## IQ motif containing GTPase activating protein 2 (IQGAP2) in Sus scrofa

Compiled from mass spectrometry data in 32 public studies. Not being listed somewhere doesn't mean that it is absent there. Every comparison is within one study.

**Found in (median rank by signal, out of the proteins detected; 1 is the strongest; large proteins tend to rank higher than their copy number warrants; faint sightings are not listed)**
anterior pituitary cells: rank 290 of 6400 (1 study)
stomach fundus: rank 180 of 2400 (1 study)
granulosa cells: rank 250 of 3700 (2 studies, 220 to 290)
stomach pylorus: rank 230 of 3000 (1 study)
pituitary gland: rank 350 of 6400 (1 study)
vocal fold: rank 210 of 1600 (1 study)
kidney: rank 330 of 3300 (1 study)
duodenum: rank 350 of 3500 (1 study)
endometrium: rank 460 of 5100 (1 study)
pancreatic ductal organoids: rank 600 of 8300 (1 study)
peripheral blood mononuclear cells: rank 380 of 2800 (1 study)
liver: rank 460 of 3700 (2 studies, 180 to 730)
proximal colon: rank 450 of 3500 (1 study)
ileum: rank 500 of 3300 (1 study)
jejunum: rank 540 of 3500 (1 study)
distal colon: rank 540 of 3200 (1 study)
glomerulus: rank 350 of 1400 (1 study)
cecum: rank 640 of 3500 (1 study)
bladder urothelium: rank 270 of 490 (1 study)
pancreas: rank 1100 of 6500 (2 studies, 690 to 1400)
small intestine submucosa: rank 540 of 1300 (1 study)
sperm: rank 610 of 1500 (2 studies, 220 to 1000)
jejunum: rank 600 of 1300 (1 study)
jejunum (Sus scrofa domesticus with Porcine epidemic diarrhea virus): rank 610 of 1300 (1 study)
longissimus dorsi muscle: rank 1500 of 5100 (1 study)
lung: rank 1700 of 6100 (1 study)
artery: rank 1100 of 2100 (1 study)
sperm: rank 980 of 1700 (1 study)
airway leukocytes: rank 1200 of 2400 (1 study)
breast: rank 1200 of 2200 (1 study)
lung lower lobe: rank 1500 of 3200 (1 study)
lung upper lobe: rank 1500 of 2900 (1 study)
lung: rank 3000 of 4600 (1 study)
left atrium: rank 3300 of 5200 (1 study)
right atrium: rank 3400 of 5200 (1 study)
left ventricle: rank 3400 of 5000 (1 study)

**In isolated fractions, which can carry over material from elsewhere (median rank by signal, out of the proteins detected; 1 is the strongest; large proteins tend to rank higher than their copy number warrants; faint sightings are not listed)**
gastric parietal cells, tubulovesicles: rank 110 of 2400 (1 study)
gastric parietal cells, stimulation-associated vesicles: rank 150 of 2400 (1 study)
liver, microsomes: rank 190 of 1600 (1 study)
liver, cytosol: rank 260 of 1300 (1 study)
seminal plasma, extracellular vesicles: rank 380 of 1700 (2 studies, 360 to 390)
kidney, cytosol: rank 360 of 1600 (1 study)
liver, microsomes: rank 480 of 1800 (1 study)